Title: Mus musculus Transmembrane channel-like protein 8 (Tmc8)

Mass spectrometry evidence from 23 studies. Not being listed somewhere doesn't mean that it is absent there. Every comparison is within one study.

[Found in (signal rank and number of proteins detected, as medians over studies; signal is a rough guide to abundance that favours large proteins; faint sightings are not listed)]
- activated CD4+ T cells — #1800 of 4800 (1 study)
- T-cell blasts — #2300 of 4100 (1 study)
- induced regulatory T cells — #2300 of 3800 (1 study)
- NIH-3T3 cells — #3200 of 6800 (1 study)
- naive CD4+ T cells — #2900 of 4500 (1 study)
- Th2 cells — #3800 of 7100 (1 study)
- CD4+ T cells — #4100 of 7400 (3 studies, 3300 to 4600)
- hepatoma cells — #4800 of 8600 (1 study)
- CD8 T cells — #4500 of 6900 (3 studies, 3700 to 5300)

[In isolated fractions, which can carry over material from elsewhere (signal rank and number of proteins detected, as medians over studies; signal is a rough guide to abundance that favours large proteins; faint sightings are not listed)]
- cytotoxic T cells, extracellular vesicles — #210 of 1500 (1 study)
- T-cell blasts, T-cell immunological synaptosomes — #350 of 3300 (1 study)
- T-cell blasts, exosomes — #510 of 3100 (1 study)

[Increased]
- activated vs naive — primary B cells from mouse lymph nodes — 3× (n=3)
- LPS and IL-4 (24 h) vs naive — CD19+ B cells sorted from lymph nodes of adult C57BL/6 mice — 5.5× (n=3)
- anti-CD40 + IL-4 (40 h) vs naive — B cells purified from lymph nodes of adult C57BL/6 mice — 2.3× (n=3)
- anti-IgM (40 h) vs naive — B cells purified from lymph nodes of adult C57BL/6 mice — 1.6× (n=3)
- anti-IgM + anti-CD40 + IL-4 (40 h) vs naive — B cells purified from lymph nodes of adult C57BL/6 mice — 2× (n=3)
- anti-IgM + IL-4 (40 h) vs naive — B cells purified from lymph nodes of adult C57BL/6 mice — 2.6× (n=3)
- CD3/CD28 stimulation for 48 h vs not stimulated, Foxk1 knockout — CD8+ T cells from wild-type mice — 1.7× (n=4)
- day 3 vs day 0 of reprogramming, wild-type — mouse embryonic fibroblasts and early iPSC colonies during reprogramming with Yamanaka factors — quantified only in WT day 3 (n=3)
- 6-AN/Cys@ZIF-8 (24 h) vs untreated — mouse Hepa1-6 hepatoma cells — 1.8× (n=4)
- tirapazamine-resistant subline (kept in 5 µM tirapazamine) vs parental line — mouse MH22a hepatoma cells — 1.4× (n=3)

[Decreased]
- methyl beta-cyclodextrin (24 h) vs vehicle — membrane fraction of bone marrow cells from INR leukemic mice cultured ex vivo — 1.5× (n=3)
- CYLD-deficient vs wild-type, day 3 of reprogramming — mouse embryonic fibroblasts and early iPSC colonies during reprogramming with Yamanaka factors — 1.8× (n=3)
- CYLD-deficient vs wild-type, day 4 of reprogramming — mouse embryonic fibroblasts and early iPSC colonies during reprogramming with Yamanaka factors — 1.8× (n=3)
- IL-1β and IL-23 (psoriatic) vs IL-7 alone (homeostatic) — in vitro-expanded IL-17-producing γδ T cells from mouse lymph nodes — 1.6× (n=12)

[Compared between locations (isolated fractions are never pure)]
- TIS vs parental cell lysate — Mus musculus T-cell blasts — 26× higher (n=3)
- exosomes vs parental cell lysate — Mus musculus T-cell blasts — 25× higher (n=3)
- TIS vs parental cell lysate — Mus musculus T-cell blasts — 20× higher (n=3)
- exosomes vs parental cell lysate — Mus musculus T-cell blasts — 8.5× higher (n=3)

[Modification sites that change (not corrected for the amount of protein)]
- S658 phosphorylation (Q7TN58): EPO vs untreated, wild-type JAK2 — mouse Ba/F3 pro-B cells expressing JAK2 — 1.9× higher (n=4)
- S658 phosphorylation (Q7TN58): ruxolitinib and EPO vs EPO alone, wild-type JAK2 — mouse Ba/F3 pro-B cells expressing JAK2 — 3.9× lower (n=4)
- S658 phosphorylation (Q7TN58): Ybx1 shRNA knockdown vs non-targeting shRNA — mouse Ba/F3 pro-B cells expressing JAK2 V617F — 1.7× lower (n=4)
- S658 phosphorylation (Q7TN58): quizartinib (24 h) vs untreated — mouse Ba/F3 cells expressing FLT3-ITD with the insertion in the juxtamembrane domain — 4.8× lower (n=4)
- S658 phosphorylation (Q7TN58): quizartinib (24 h) vs untreated — mouse Ba/F3 cells expressing FLT3-ITD with the insertion in the tyrosine kinase domain — 2.4× lower (n=4)
- S658 phosphorylation (Q7TN58): 5 min of epiblast-like cell induction vs untreated — mouse embryonic stem cells (E14TG2a) differentiated towards epiblast-like cells — 5.6× higher (n=4)
- S658 phosphorylation (Q7TN58): 1 h of epiblast-like cell induction vs untreated — mouse embryonic stem cells (E14TG2a) differentiated towards epiblast-like cells — 4× higher (n=4)
- S663 phosphorylation (Q7TN58): Ybx1 shRNA knockdown vs non-targeting shRNA — mouse Ba/F3 pro-B cells expressing JAK2 V617F — 1.6× lower (n=4)
- S663 phosphorylation (Q7TN58): 72 h of epiblast-like cell induction vs untreated — mouse embryonic stem cells (E14TG2a) differentiated towards epiblast-like cells — quantified only in 0 min (n=4)
- S666 phosphorylation (Q7TN58): ruxolitinib and EPO vs EPO alone, wild-type JAK2 — mouse Ba/F3 pro-B cells expressing JAK2 — 1.8× higher (n=4)
- S666 phosphorylation (Q7TN58): Ybx1 shRNA knockdown vs non-targeting shRNA — mouse Ba/F3 pro-B cells expressing JAK2 V617F — quantified only in Ybx1 knockdown (n=4)
- S666 phosphorylation (Q7TN58): 72 h of epiblast-like cell induction vs untreated — mouse embryonic stem cells (E14TG2a) differentiated towards epiblast-like cells — quantified only in 0 min (n=4)
- S669 phosphorylation (Q7TN58): JAK2 V617F vs wild-type JAK2, both untreated — mouse Ba/F3 pro-B cells expressing JAK2 — quantified only in WT untreated (n=4)
- S669 phosphorylation (Q7TN58): EPO vs untreated, wild-type JAK2 — mouse Ba/F3 pro-B cells expressing JAK2 — 2.2× lower (n=4)
- S673 phosphorylation (Q7TN58): EPO vs untreated, wild-type JAK2 — mouse Ba/F3 pro-B cells expressing JAK2 — 2.2× lower (n=4)
- S673 phosphorylation (Q7TN58): ruxolitinib and EPO vs EPO alone, wild-type JAK2 — mouse Ba/F3 pro-B cells expressing JAK2 — 2.8× higher (n=4)
- S683 phosphorylation (Q7TN58): ruxolitinib and EPO vs EPO alone, wild-type JAK2 — mouse Ba/F3 pro-B cells expressing JAK2 — 2× higher (n=4)
- T688 phosphorylation (Q7TN58): ruxolitinib and EPO vs EPO alone, wild-type JAK2 — mouse Ba/F3 pro-B cells expressing JAK2 — 2.1× higher (n=4)